# Ubiquitin-conjugating enzyme E2, putative (PF3D7_0319300) in Plasmodium falciparum [O77397]

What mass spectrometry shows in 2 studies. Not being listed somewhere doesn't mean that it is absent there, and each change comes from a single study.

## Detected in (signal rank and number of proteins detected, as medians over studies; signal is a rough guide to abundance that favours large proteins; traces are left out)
- gametocytes; #2600 of 4700 (1 study)
- asexual blood stage (Plasmodium falciparum with Homo sapiens); #3500 of 5900 (1 study)

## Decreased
- Plasmodium falciparum gametocytes in cultured human red blood cells | GD1 knockout vs wild type, day 3 | 1.7x (n=5)